Title: Ring finger protein 213 (Rnf213) in Rattus norvegicus

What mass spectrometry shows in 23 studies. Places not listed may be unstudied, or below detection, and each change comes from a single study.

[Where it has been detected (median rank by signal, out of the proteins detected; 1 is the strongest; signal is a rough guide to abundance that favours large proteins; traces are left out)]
- biotube graft [#430 of 1600 (1 study)]
- cardiomyocytes [#880 of 5500 (1 study)]
- R28 cells [#1100 of 4200 (1 study)]
- heart [#1800 of 6500 (2 studies, 1500 to 2100)]
- NR8383 cells [#1700 of 6000 (1 study)]
- neurointermediate lobe of pituitary [#2300 of 7400 (2 studies, 810 to 3700)]
- cultured neuronal cells [#2100 of 6300 (1 study)]
- PC12 cells [#1700 of 3900 (1 study)]
- Sertoli cells [#2000 of 4400 (1 study)]
- cerebral cortex [#2100 of 3900 (1 study)]
- prostate [#2200 of 3900 (1 study)]
- INS-1E cells [#3800 of 10000 (1 study)]
- medial amygdala [#2600 of 4500 (1 study)]
- liver [#2400 of 3800 (6 studies, 240 to 2900)]
- thymus [#2700 of 3800 (1 study)]
- kidney [#4100 of 7600 (2 studies, 3900 to 4300)]

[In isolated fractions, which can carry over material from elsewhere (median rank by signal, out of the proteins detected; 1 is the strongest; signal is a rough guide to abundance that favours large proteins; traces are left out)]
- INS-1E cells, membranes [#2500 of 9300 (1 study)]

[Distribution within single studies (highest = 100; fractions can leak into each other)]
- fractions of INS-1E cells: membranes 100, whole 56, cytoplasm 52, nucleus 35

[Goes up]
- Tbx18 transduction vs GFP transduction [neonatal rat ventricular myocytes in culture]: 2.3× (n=5)

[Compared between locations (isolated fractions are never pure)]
- nucleus vs total lysate [Rattus norvegicus INS-1E cells]: 1.6× lower (n=3)